# SCO3097 Secreted protein, Streptomyces coelicolor

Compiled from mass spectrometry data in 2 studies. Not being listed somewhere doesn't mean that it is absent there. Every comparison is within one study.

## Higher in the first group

• strain 2H1A vs wild type, in Streptomyces coelicolor colonies grown on SFM agar: 3.2-fold (n=3)
• strain 2H1I vs wild type, in Streptomyces coelicolor colonies grown on SFM agar: 10-fold (n=3)
• strain 8H1B vs wild type, in Streptomyces coelicolor colonies grown on SFM agar: 18-fold (n=3)
• strain 9H1A vs wild type, in Streptomyces coelicolor colonies grown on SFM agar: 9.6-fold (n=3)
• strain 9H1B vs wild type, in Streptomyces coelicolor colonies grown on SFM agar: 12-fold (n=3)

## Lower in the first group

• 65 h vs 33 h after inoculation (after vs before phosphate depletion), in mycelium of Streptomyces coelicolor M1152 from batch fermentations: 2.2-fold (n=3)